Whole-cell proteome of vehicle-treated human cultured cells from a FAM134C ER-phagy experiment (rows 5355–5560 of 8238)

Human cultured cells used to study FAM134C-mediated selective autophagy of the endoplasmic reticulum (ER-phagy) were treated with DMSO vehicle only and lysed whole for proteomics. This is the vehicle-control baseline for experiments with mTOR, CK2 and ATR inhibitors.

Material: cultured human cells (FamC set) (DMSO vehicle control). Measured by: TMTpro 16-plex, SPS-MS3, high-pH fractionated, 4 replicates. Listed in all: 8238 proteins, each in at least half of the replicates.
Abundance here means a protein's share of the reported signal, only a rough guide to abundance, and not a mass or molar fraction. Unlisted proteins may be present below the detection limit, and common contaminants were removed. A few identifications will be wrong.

{"Symbol": "MSANTD3", "Protein id": "Q96H12", "Description": "Myb/SANT-like DNA-binding domain-containing protein 3", "Share (ppm)": 34}
{"Symbol": "BCL2L12", "Protein id": "Q9HB09", "Description": "Bcl-2-like protein 12", "Share (ppm)": 34}
{"Symbol": "MAD2L1BP", "Protein id": "Q15013", "Description": "MAD2L1-binding protein", "Share (ppm)": 34}
{"Symbol": "IGSF3", "Protein id": "O75054", "Description": "Immunoglobulin superfamily member 3", "Share (ppm)": 34}
{"Symbol": "SDC2", "Protein id": "P34741", "Description": "Syndecan-2", "Share (ppm)": 34}
{"Symbol": "RAB39B", "Protein id": "Q96DA2", "Description": "Ras-related protein Rab-39B", "Share (ppm)": 34}
{"Symbol": "MRGBP", "Protein id": "Q9NV56", "Description": "MRG/MORF4L-binding protein", "Share (ppm)": 34}
{"Symbol": "SNX11", "Protein id": "Q9Y5W9", "Description": "Sorting nexin-11", "Share (ppm)": 34}
{"Symbol": "CTU1", "Protein id": "Q7Z7A3", "Description": "Cytoplasmic tRNA 2-thiolation protein 1", "Share (ppm)": 34}
{"Symbol": "TBL1X", "Protein id": "O60907", "Description": "F-box-like/WD repeat-containing protein TBL1X", "Share (ppm)": 34}
{"Symbol": "ANTXR2", "Protein id": "P58335", "Description": "Anthrax toxin receptor 2", "Share (ppm)": 34}
{"Symbol": "HERPUD1", "Protein id": "Q15011", "Description": "Homocysteine-responsive endoplasmic reticulum-resident ubiquitin-like domain member 1 protein", "Share (ppm)": 34}
{"Symbol": "GTF3C6", "Protein id": "Q969F1", "Description": "General transcription factor 3C polypeptide 6", "Share (ppm)": 34}
{"Symbol": "MBIP", "Protein id": "Q9NS73", "Description": "MAP3K12-binding inhibitory protein 1", "Share (ppm)": 34}
{"Symbol": "LIMK1", "Protein id": "P53667", "Description": "LIM domain kinase 1", "Share (ppm)": 34}
{"Symbol": "CCDC9", "Protein id": "Q9Y3X0", "Description": "Coiled-coil domain-containing protein 9", "Share (ppm)": 34}
{"Symbol": "CLK2", "Protein id": "P49760", "Description": "Dual specificity protein kinase CLK2", "Share (ppm)": 34}
{"Symbol": "MTRF1L", "Protein id": "Q9UGC7", "Description": "Peptide chain release factor 1-like, mitochondrial", "Share (ppm)": 34}
{"Symbol": "COX6B1", "Protein id": "P14854", "Description": "Cytochrome c oxidase subunit 6B1", "Share (ppm)": 34}
{"Symbol": "VMA21", "Protein id": "Q3ZAQ7", "Description": "Vacuolar ATPase assembly integral membrane protein VMA21", "Share (ppm)": 34}
{"Symbol": "R3HCC1L", "Protein id": "Q7Z5L2", "Description": "Coiled-coil domain-containing protein R3HCC1L", "Share (ppm)": 34}
{"Symbol": "ZNF330", "Protein id": "Q9Y3S2", "Description": "Zinc finger protein 330", "Share (ppm)": 34}
{"Symbol": "CARNMT1", "Protein id": "Q8N4J0", "Description": "Carnosine N-methyltransferase", "Share (ppm)": 34}
{"Symbol": "PUS3", "Protein id": "Q9BZE2", "Description": "tRNA pseudouridine(38/39) synthase", "Share (ppm)": 33}
{"Symbol": "EME1", "Protein id": "Q96AY2", "Description": "Structure-specific endonuclease subunit EME1", "Share (ppm)": 33}
{"Symbol": "EMB", "Protein id": "Q6PCB8", "Description": "Embigin", "Share (ppm)": 33}
{"Symbol": "MIEN1", "Protein id": "Q9BRT3", "Description": "Migration and invasion enhancer 1", "Share (ppm)": 33}
{"Symbol": "EPHB4", "Protein id": "P54760", "Description": "Ephrin type-B receptor 4", "Share (ppm)": 33}
{"Symbol": "ESS2", "Protein id": "Q96DF8", "Description": "Splicing factor ESS-2 homolog", "Share (ppm)": 33}
{"Symbol": "H2AC21", "Protein id": "Q8IUE6", "Description": "Histone H2A type 2-B", "Share (ppm)": 33}
{"Symbol": "PRMT7", "Protein id": "Q9NVM4", "Description": "Protein arginine N-methyltransferase 7", "Share (ppm)": 33}
{"Symbol": "IFRD2", "Protein id": "Q12894", "Description": "Interferon-related developmental regulator 2", "Share (ppm)": 33}
{"Symbol": "CDC37L1", "Protein id": "Q7L3B6", "Description": "Hsp90 co-chaperone Cdc37-like 1", "Share (ppm)": 33}
{"Symbol": "IFT80", "Protein id": "Q9P2H3", "Description": "Intraflagellar transport protein 80 homolog", "Share (ppm)": 33}
{"Symbol": "IFIH1", "Protein id": "Q9BYX4", "Description": "Interferon-induced helicase C domain-containing protein 1", "Share (ppm)": 33}
{"Symbol": "TARBP2", "Protein id": "Q15633", "Description": "RISC-loading complex subunit TARBP2", "Share (ppm)": 33}
{"Symbol": "LIPA", "Protein id": "P38571", "Description": "Lysosomal acid lipase/cholesteryl ester hydrolase", "Share (ppm)": 33}
{"Symbol": "TTC9C", "Protein id": "Q8N5M4", "Description": "Tetratricopeptide repeat protein 9C", "Share (ppm)": 33}
{"Symbol": "AMDHD2", "Protein id": "Q9Y303", "Description": "N-acetylglucosamine-6-phosphate deacetylase", "Share (ppm)": 33}
{"Symbol": "DYNC2H1", "Protein id": "Q8NCM8", "Description": "Cytoplasmic dynein 2 heavy chain 1", "Share (ppm)": 33}
{"Symbol": "SUPT20H", "Protein id": "Q8NEM7", "Description": "Transcription factor SPT20 homolog", "Share (ppm)": 33}
{"Symbol": "CENPV", "Protein id": "Q7Z7K6", "Description": "Centromere protein V", "Share (ppm)": 33}
{"Symbol": "SUMO1", "Protein id": "P63165", "Description": "Small ubiquitin-related modifier 1", "Share (ppm)": 33}
{"Symbol": "PTP4A2", "Protein id": "Q12974", "Description": "Protein tyrosine phosphatase type IVA 2", "Share (ppm)": 33}
{"Symbol": "HDHD2", "Protein id": "Q9H0R4", "Description": "Haloacid dehalogenase-like hydrolase domain-containing protein 2", "Share (ppm)": 33}
{"Symbol": "BCAS3", "Protein id": "Q9H6U6", "Description": "BCAS3 microtubule associated cell migration factor", "Share (ppm)": 33}
{"Symbol": "BTG3", "Protein id": "Q14201", "Description": "Protein BTG3", "Share (ppm)": 33}
{"Symbol": "ZMIZ1", "Protein id": "Q9ULJ6", "Description": "Zinc finger MIZ domain-containing protein 1", "Share (ppm)": 33}
{"Symbol": "GFPT2", "Protein id": "O94808", "Description": "Glutamine--fructose-6-phosphate aminotransferase [isomerizing] 2", "Share (ppm)": 33}
{"Symbol": "KIAA0586", "Protein id": "Q9BVV6", "Description": "Protein TALPID3", "Share (ppm)": 33}
{"Symbol": "CCND1", "Protein id": "P24385", "Description": "G1/S-specific cyclin-D1", "Share (ppm)": 33}
{"Symbol": "S100A6", "Protein id": "P06703", "Description": "Protein S100-A6", "Share (ppm)": 33}
{"Symbol": "TUBGCP5", "Protein id": "Q96RT8", "Description": "Gamma-tubulin complex component 5", "Share (ppm)": 33}
{"Symbol": "RABEPK", "Protein id": "Q7Z6M1", "Description": "Rab9 effector protein with kelch motifs", "Share (ppm)": 33}
{"Symbol": "ZFAND2B", "Protein id": "Q8WV99", "Description": "AN1-type zinc finger protein 2B", "Share (ppm)": 33}
{"Symbol": "MIF", "Protein id": "P14174", "Description": "Macrophage migration inhibitory factor", "Share (ppm)": 33}
{"Symbol": "PLSCR1", "Protein id": "O15162", "Description": "Phospholipid scramblase 1", "Share (ppm)": 33}
{"Symbol": "NHEJ1", "Protein id": "Q9H9Q4", "Description": "Non-homologous end-joining factor 1", "Share (ppm)": 33}
{"Symbol": "KIAA2013", "Protein id": "Q8IYS2", "Description": "Uncharacterized protein KIAA2013", "Share (ppm)": 33}
{"Symbol": "RAB11A", "Protein id": "P62491", "Description": "Ras-related protein Rab-11A", "Share (ppm)": 33}
{"Symbol": "R3HCC1", "Protein id": "Q9Y3T6", "Description": "R3H and coiled-coil domain-containing protein 1", "Share (ppm)": 33}
{"Symbol": "DCTN6", "Protein id": "O00399", "Description": "Dynactin subunit 6", "Share (ppm)": 33}
{"Symbol": "UQCRH", "Protein id": "P07919", "Description": "Cytochrome b-c1 complex subunit 6, mitochondrial", "Share (ppm)": 33}
{"Symbol": "RGS12", "Protein id": "O14924", "Description": "Regulator of G-protein signaling 12", "Share (ppm)": 33}
{"Symbol": "ENG", "Protein id": "P17813", "Description": "Endoglin", "Share (ppm)": 33}
{"Symbol": "ACBD6", "Protein id": "Q9BR61", "Description": "Acyl-CoA-binding domain-containing protein 6", "Share (ppm)": 33}
{"Symbol": "FBXL6", "Protein id": "Q8N531", "Description": "F-box/LRR-repeat protein 6", "Share (ppm)": 33}
{"Symbol": "CAMK1", "Protein id": "Q14012", "Description": "Calcium/calmodulin-dependent protein kinase type 1", "Share (ppm)": 33}
{"Symbol": "ZFAND6", "Protein id": "Q6FIF0", "Description": "AN1-type zinc finger protein 6", "Share (ppm)": 33}
{"Symbol": "PLAU", "Protein id": "P00749", "Description": "Urokinase-type plasminogen activator", "Share (ppm)": 33}
{"Symbol": "ZNF24", "Protein id": "P17028", "Description": "Zinc finger protein 24", "Share (ppm)": 33}
{"Symbol": "DMAC2", "Protein id": "Q9NW81", "Description": "Distal membrane-arm assembly complex protein 2", "Share (ppm)": 33}
{"Symbol": "NDUFAB1", "Protein id": "O14561", "Description": "Acyl carrier protein, mitochondrial", "Share (ppm)": 33}
{"Symbol": "ADO", "Protein id": "Q96SZ5", "Description": "2-aminoethanethiol dioxygenase", "Share (ppm)": 33}
{"Symbol": "DCAF12L1", "Protein id": "Q5VU92", "Description": "DDB1- and CUL4-associated factor 12-like protein 1", "Share (ppm)": 33}
{"Symbol": "CLEC11A", "Protein id": "Q9Y240", "Description": "C-type lectin domain family 11 member A", "Share (ppm)": 33}
{"Symbol": "C1orf52", "Protein id": "Q8N6N3", "Description": "UPF0690 protein C1orf52", "Share (ppm)": 32}
{"Symbol": "OTUD5", "Protein id": "Q96G74", "Description": "OTU domain-containing protein 5", "Share (ppm)": 32}
{"Symbol": "LTO1", "Protein id": "Q8WV07", "Description": "Protein LTO1 homolog", "Share (ppm)": 32}
{"Symbol": "ACD", "Protein id": "Q96AP0", "Description": "Adrenocortical dysplasia protein homolog", "Share (ppm)": 32}
{"Symbol": "BRMS1L", "Protein id": "Q5PSV4", "Description": "Breast cancer metastasis-suppressor 1-like protein", "Share (ppm)": 32}
{"Symbol": "ARL6IP4", "Protein id": "Q66PJ3", "Description": "ADP-ribosylation factor-like protein 6-interacting protein 4", "Share (ppm)": 32}
{"Symbol": "C5orf24", "Protein id": "Q7Z6I8", "Description": "UPF0461 protein C5orf24", "Share (ppm)": 32}
{"Symbol": "SH3PXD2A", "Protein id": "Q5TCZ1", "Description": "SH3 and PX domain-containing protein 2A", "Share (ppm)": 32}
{"Symbol": "STK24", "Protein id": "Q9Y6E0", "Description": "Serine/threonine-protein kinase 24", "Share (ppm)": 32}
{"Symbol": "POLR3G", "Protein id": "O15318", "Description": "DNA-directed RNA polymerase III subunit RPC7", "Share (ppm)": 32}
{"Symbol": "EMC10", "Protein id": "Q5UCC4", "Description": "ER membrane protein complex subunit 10", "Share (ppm)": 32}
{"Symbol": "ZDBF2", "Protein id": "Q9HCK1", "Description": "DBF4-type zinc finger-containing protein 2", "Share (ppm)": 32}
{"Symbol": "ARL2BP", "Protein id": "Q9Y2Y0", "Description": "ADP-ribosylation factor-like protein 2-binding protein", "Share (ppm)": 32}
{"Symbol": "HEMK2", "Protein id": "Q9Y5N5", "Description": "Methyltransferase HEMK2", "Share (ppm)": 32}
{"Symbol": "TTC17", "Protein id": "Q96AE7", "Description": "Tetratricopeptide repeat protein 17", "Share (ppm)": 32}
{"Symbol": "DECR2", "Protein id": "Q9NUI1", "Description": "Peroxisomal 2,4-dienoyl-CoA reductase [(3E)-enoyl-CoA-producing]", "Share (ppm)": 32}
{"Symbol": "CMC1", "Protein id": "Q7Z7K0", "Description": "COX assembly mitochondrial protein homolog", "Share (ppm)": 32}
{"Symbol": "AKAP10", "Protein id": "O43572", "Description": "A-kinase anchor protein 10, mitochondrial", "Share (ppm)": 32}
{"Symbol": "B4GALT4", "Protein id": "O60513", "Description": "Beta-1,4-galactosyltransferase 4", "Share (ppm)": 32}
{"Symbol": "GDPD1", "Protein id": "Q8N9F7", "Description": "Lysophospholipase D GDPD1", "Share (ppm)": 32}
{"Symbol": "ADCK1", "Protein id": "Q86TW2", "Description": "AarF domain-containing protein kinase 1", "Share (ppm)": 32}
{"Symbol": "NEURL4", "Protein id": "Q96JN8", "Description": "Neuralized-like protein 4", "Share (ppm)": 32}
{"Symbol": "RBFOX2", "Protein id": "O43251", "Description": "RNA binding protein fox-1 homolog 2", "Share (ppm)": 32}
{"Symbol": "PANK3", "Protein id": "Q9H999", "Description": "Pantothenate kinase 3", "Share (ppm)": 32}
{"Symbol": "SAGE1", "Protein id": "Q9NXZ1", "Description": "Sarcoma antigen 1", "Share (ppm)": 32}
{"Symbol": "SGF29", "Protein id": "Q96ES7", "Description": "SAGA-associated factor 29", "Share (ppm)": 32}
{"Symbol": "BCKDK", "Protein id": "O14874", "Description": "Branched-chain alpha-ketoacid dehydrogenase kinase", "Share (ppm)": 32}
{"Symbol": "KAT5", "Protein id": "Q92993", "Description": "Histone acetyltransferase KAT5", "Share (ppm)": 32}
{"Symbol": "AGAP1", "Protein id": "Q9UPQ3", "Description": "Arf-GAP with GTPase, ANK repeat and PH domain-containing protein 1", "Share (ppm)": 32}
{"Symbol": "ERCC5", "Protein id": "P28715", "Description": "DNA excision repair protein ERCC-5", "Share (ppm)": 32}
{"Symbol": "NDUFA3", "Protein id": "O95167", "Description": "NADH dehydrogenase [ubiquinone] 1 alpha subcomplex subunit 3", "Share (ppm)": 32}
{"Symbol": "ANKRD13A", "Protein id": "Q8IZ07", "Description": "Ankyrin repeat domain-containing protein 13A", "Share (ppm)": 32}
{"Symbol": "FGFR1OP2", "Protein id": "Q9NVK5", "Description": "FGFR1 oncogene partner 2", "Share (ppm)": 32}
{"Symbol": "UBE2G1", "Protein id": "P62253", "Description": "Ubiquitin-conjugating enzyme E2 G1", "Share (ppm)": 32}
{"Symbol": "DYNLL2", "Protein id": "Q96FJ2", "Description": "Dynein light chain 2, cytoplasmic", "Share (ppm)": 32}
{"Symbol": "MED20", "Protein id": "Q9H944", "Description": "Mediator of RNA polymerase II transcription subunit 20", "Share (ppm)": 32}
{"Symbol": "PEX1", "Protein id": "O43933", "Description": "Peroxisomal ATPase PEX1", "Share (ppm)": 32}
{"Symbol": "NUDT16", "Protein id": "Q96DE0", "Description": "U8 snoRNA-decapping enzyme", "Share (ppm)": 32}
{"Symbol": "MALSU1", "Protein id": "Q96EH3", "Description": "Mitochondrial assembly of ribosomal large subunit protein 1", "Share (ppm)": 32}
{"Symbol": "PAIP2", "Protein id": "Q9BPZ3", "Description": "Polyadenylate-binding protein-interacting protein 2", "Share (ppm)": 32}
{"Symbol": "MED25", "Protein id": "Q71SY5", "Description": "Mediator of RNA polymerase II transcription subunit 25", "Share (ppm)": 32}
{"Symbol": "LDB1", "Protein id": "Q86U70", "Description": "LIM domain-binding protein 1", "Share (ppm)": 32}
{"Symbol": "ZC3HAV1L", "Protein id": "Q96H79", "Description": "Zinc finger CCCH-type antiviral protein 1-like", "Share (ppm)": 32}
{"Symbol": "TSPAN14", "Protein id": "Q8NG11", "Description": "Tetraspanin-14", "Share (ppm)": 32}
{"Symbol": "H6PD", "Protein id": "O95479", "Description": "GDH/6PGL endoplasmic bifunctional protein", "Share (ppm)": 32}
{"Symbol": "ATAD2B", "Protein id": "Q9ULI0", "Description": "ATPase family AAA domain-containing protein 2B", "Share (ppm)": 32}
{"Symbol": "SVIP", "Protein id": "Q8NHG7", "Description": "Small VCP/p97-interacting protein", "Share (ppm)": 32}
{"Symbol": "TRAPPC10", "Protein id": "P48553", "Description": "Trafficking protein particle complex subunit 10", "Share (ppm)": 32}
{"Symbol": "TAF8", "Protein id": "Q7Z7C8", "Description": "Transcription initiation factor TFIID subunit 8", "Share (ppm)": 32}
{"Symbol": "PBX2", "Protein id": "P40425", "Description": "Pre-B-cell leukemia transcription factor 2", "Share (ppm)": 32}
{"Symbol": "BTBD1", "Protein id": "Q9H0C5", "Description": "BTB/POZ domain-containing protein 1", "Share (ppm)": 32}
{"Symbol": "SLC27A2", "Protein id": "O14975", "Description": "Long-chain fatty acid transport protein 2", "Share (ppm)": 32}
{"Symbol": "CTIF", "Protein id": "O43310", "Description": "CBP80/20-dependent translation initiation factor", "Share (ppm)": 32}
{"Symbol": "CENPM", "Protein id": "Q9NSP4", "Description": "Centromere protein M", "Share (ppm)": 32}
{"Symbol": "TMED1", "Protein id": "Q13445", "Description": "Transmembrane emp24 domain-containing protein 1", "Share (ppm)": 32}
{"Symbol": "EGFL7", "Protein id": "Q9UHF1", "Description": "Epidermal growth factor-like protein 7", "Share (ppm)": 32}
{"Symbol": "SLC38A2", "Protein id": "Q96QD8", "Description": "Sodium-coupled neutral amino acid symporter 2", "Share (ppm)": 32}
{"Symbol": "PHACTR2", "Protein id": "O75167", "Description": "Phosphatase and actin regulator 2", "Share (ppm)": 32}
{"Symbol": "MTARC2", "Protein id": "Q969Z3", "Description": "Mitochondrial amidoxime reducing component 2", "Share (ppm)": 32}
{"Symbol": "TYW1", "Protein id": "Q9NV66", "Description": "S-adenosyl-L-methionine-dependent tRNA 4-demethylwyosine synthase TYW1", "Share (ppm)": 32}
{"Symbol": "GKAP1", "Protein id": "Q5VSY0", "Description": "G kinase-anchoring protein 1", "Share (ppm)": 32}
{"Symbol": "GRN", "Protein id": "P28799", "Description": "Progranulin", "Share (ppm)": 32}
{"Symbol": "DDX60", "Protein id": "Q8IY21", "Description": "Probable ATP-dependent RNA helicase DDX60", "Share (ppm)": 32}
{"Symbol": "COA6", "Protein id": "Q5JTJ3", "Description": "Cytochrome c oxidase assembly factor 6 homolog", "Share (ppm)": 32}
{"Symbol": "PDXP", "Protein id": "Q96GD0", "Description": "Chronophin", "Share (ppm)": 32}
{"Symbol": "RSPRY1", "Protein id": "Q96DX4", "Description": "RING finger and SPRY domain-containing protein 1", "Share (ppm)": 32}
{"Symbol": "FRA10AC1", "Protein id": "Q70Z53", "Description": "Protein FRA10AC1", "Share (ppm)": 32}
{"Symbol": "LLPH", "Protein id": "Q9BRT6", "Description": "Protein LLP homolog", "Share (ppm)": 32}
{"Symbol": "ATXN1L", "Protein id": "P0C7T5", "Description": "Ataxin-1-like", "Share (ppm)": 32}
{"Symbol": "DAB2IP", "Protein id": "Q5VWQ8", "Description": "Disabled homolog 2-interacting protein", "Share (ppm)": 32}
{"Symbol": "FAM76B", "Protein id": "Q5HYJ3", "Description": "Protein FAM76B", "Share (ppm)": 32}
{"Symbol": "PARVG", "Protein id": "Q9HBI0", "Description": "Gamma-parvin", "Share (ppm)": 32}
{"Symbol": "ZBED4", "Protein id": "O75132", "Description": "Zinc finger BED domain-containing protein 4", "Share (ppm)": 31}
{"Symbol": "ADCY3", "Protein id": "O60266", "Description": "Adenylate cyclase type 3", "Share (ppm)": 31}
{"Symbol": "MUL1", "Protein id": "Q969V5", "Description": "Mitochondrial ubiquitin ligase activator of NFKB 1", "Share (ppm)": 31}
{"Symbol": "TIFA", "Protein id": "Q96CG3", "Description": "TRAF-interacting protein with FHA domain-containing protein A", "Share (ppm)": 31}
{"Symbol": "MOB2", "Protein id": "Q70IA6", "Description": "MOB kinase activator 2", "Share (ppm)": 31}
{"Symbol": "SLCO4A1", "Protein id": "Q96BD0", "Description": "Solute carrier organic anion transporter family member 4A1", "Share (ppm)": 31}
{"Symbol": "UBXN2B", "Protein id": "Q14CS0", "Description": "UBX domain-containing protein 2B", "Share (ppm)": 31}
{"Symbol": "CCS", "Protein id": "O14618", "Description": "Copper chaperone for superoxide dismutase", "Share (ppm)": 31}
{"Symbol": "DOK1", "Protein id": "Q99704", "Description": "Docking protein 1", "Share (ppm)": 31}
{"Symbol": "VKORC1", "Protein id": "Q9BQB6", "Description": "Vitamin K epoxide reductase complex subunit 1", "Share (ppm)": 31}
{"Symbol": "RCHY1", "Protein id": "Q96PM5", "Description": "RING finger and CHY zinc finger domain-containing protein 1", "Share (ppm)": 31}
{"Symbol": "ENDOG", "Protein id": "Q14249", "Description": "Endonuclease G, mitochondrial", "Share (ppm)": 31}
{"Symbol": "LAYN", "Protein id": "Q6UX15", "Description": "Layilin", "Share (ppm)": 31}
{"Symbol": "RNASET2", "Protein id": "O00584", "Description": "Ribonuclease T2", "Share (ppm)": 31}
{"Symbol": "ATP5F1D", "Protein id": "P30049", "Description": "ATP synthase F(1) complex subunit delta, mitochondrial", "Share (ppm)": 31}
{"Symbol": "PRUNE1", "Protein id": "Q86TP1", "Description": "Exopolyphosphatase PRUNE1", "Share (ppm)": 31}
{"Symbol": "BLOC1S1", "Protein id": "P78537", "Description": "Biogenesis of lysosome-related organelles complex 1 subunit 1", "Share (ppm)": 31}
{"Symbol": "HOMER1", "Protein id": "Q86YM7", "Description": "Homer protein homolog 1", "Share (ppm)": 31}
{"Symbol": "UNC93B1", "Protein id": "Q9H1C4", "Description": "Protein unc-93 homolog B1", "Share (ppm)": 31}
{"Symbol": "ATRAID", "Protein id": "Q6UW56", "Description": "All-trans retinoic acid-induced differentiation factor", "Share (ppm)": 31}
{"Symbol": "AUTS2", "Protein id": "Q8WXX7", "Description": "Autism susceptibility gene 2 protein", "Share (ppm)": 31}
{"Symbol": "TTYH3", "Protein id": "Q9C0H2", "Description": "Protein tweety homolog 3", "Share (ppm)": 31}
{"Symbol": "ZFP64", "Protein id": "Q9NTW7", "Description": "Zinc finger protein 64", "Share (ppm)": 31}
{"Symbol": "RC3H1", "Protein id": "Q5TC82", "Description": "Roquin-1", "Share (ppm)": 31}
{"Symbol": "ZBTB7A", "Protein id": "O95365", "Description": "Zinc finger and BTB domain-containing protein 7A", "Share (ppm)": 31}
{"Symbol": "BAG4", "Protein id": "O95429", "Description": "BAG family molecular chaperone regulator 4", "Share (ppm)": 31}
{"Symbol": "ZNF593", "Protein id": "O00488", "Description": "Zinc finger protein 593", "Share (ppm)": 31}
{"Symbol": "CLDND1", "Protein id": "Q9NY35", "Description": "Claudin domain-containing protein 1", "Share (ppm)": 31}
{"Symbol": "SARDH", "Protein id": "Q9UL12", "Description": "Sarcosine dehydrogenase, mitochondrial", "Share (ppm)": 31}
{"Symbol": "NAA30", "Protein id": "Q147X3", "Description": "N-alpha-acetyltransferase 30", "Share (ppm)": 31}
{"Symbol": "POC5", "Protein id": "Q8NA72", "Description": "Centrosomal protein POC5", "Share (ppm)": 31}
{"Symbol": "MED13L", "Protein id": "Q71F56", "Description": "Mediator of RNA polymerase II transcription subunit 13-like", "Share (ppm)": 31}
{"Symbol": "MACROD1", "Protein id": "Q9BQ69", "Description": "ADP-ribose glycohydrolase MACROD1", "Share (ppm)": 31}
{"Symbol": "ACYP1", "Protein id": "P07311", "Description": "Acylphosphatase-1", "Share (ppm)": 31}
{"Symbol": "RNF31", "Protein id": "Q96EP0", "Description": "E3 ubiquitin-protein ligase RNF31", "Share (ppm)": 31}
{"Symbol": "RXRA", "Protein id": "P19793", "Description": "Retinoic acid receptor RXR-alpha", "Share (ppm)": 31}
{"Symbol": "AP1AR", "Protein id": "Q63HQ0", "Description": "AP-1 complex-associated regulatory protein", "Share (ppm)": 31}
{"Symbol": "ORMDL3", "Protein id": "Q8N138", "Description": "ORM1-like protein 3", "Share (ppm)": 31}
{"Symbol": "SC5D", "Protein id": "O75845", "Description": "Lathosterol oxidase", "Share (ppm)": 31}
{"Symbol": "TAPBP", "Protein id": "O15533", "Description": "Tapasin", "Share (ppm)": 31}
{"Symbol": "VMP1", "Protein id": "Q96GC9", "Description": "Vacuole membrane protein 1", "Share (ppm)": 31}
{"Symbol": "HMG20A", "Protein id": "Q9NP66", "Description": "High mobility group protein 20A", "Share (ppm)": 31}
{"Symbol": "LETMD1", "Protein id": "Q6P1Q0", "Description": "LETM1 domain-containing protein 1", "Share (ppm)": 31}
{"Symbol": "CASP2", "Protein id": "P42575", "Description": "Caspase-2", "Share (ppm)": 31}
{"Symbol": "MAN2C1", "Protein id": "Q9NTJ4", "Description": "Alpha-mannosidase 2C1", "Share (ppm)": 31}
{"Symbol": "TATDN3", "Protein id": "Q17R31", "Description": "Deoxyribonuclease TATDN3", "Share (ppm)": 31}
{"Symbol": "B4GALNT1", "Protein id": "Q00973", "Description": "Beta-1,4 N-acetylgalactosaminyltransferase 1", "Share (ppm)": 31}
{"Symbol": "BUB1", "Protein id": "O43683", "Description": "Mitotic checkpoint serine/threonine-protein kinase BUB1", "Share (ppm)": 31}
{"Symbol": "PMF1", "Protein id": "Q6P1K2", "Description": "Polyamine-modulated factor 1", "Share (ppm)": 31}
{"Symbol": "SHOC2", "Protein id": "Q9UQ13", "Description": "Leucine-rich repeat protein SHOC-2", "Share (ppm)": 31}
{"Symbol": "GRK6", "Protein id": "P43250", "Description": "G protein-coupled receptor kinase 6", "Share (ppm)": 31}
{"Symbol": "ING3", "Protein id": "Q9NXR8", "Description": "Inhibitor of growth protein 3", "Share (ppm)": 31}
{"Symbol": "VAMP3", "Protein id": "Q15836", "Description": "Vesicle-associated membrane protein 3", "Share (ppm)": 31}
{"Symbol": "FRMD4A", "Protein id": "Q9P2Q2", "Description": "FERM domain-containing protein 4A", "Share (ppm)": 31}
{"Symbol": "FBXL2", "Protein id": "Q9UKC9", "Description": "F-box/LRR-repeat protein 2", "Share (ppm)": 31}
{"Symbol": "CENPVL3", "Protein id": "A0A0U1RRI6", "Description": "Centromere protein V-like protein 3", "Share (ppm)": 31}
{"Symbol": "RING1", "Protein id": "Q06587", "Description": "E3 ubiquitin-protein ligase RING1", "Share (ppm)": 31}
{"Symbol": "C6orf89", "Protein id": "Q6UWU4", "Description": "Bombesin receptor-activated protein C6orf89", "Share (ppm)": 31}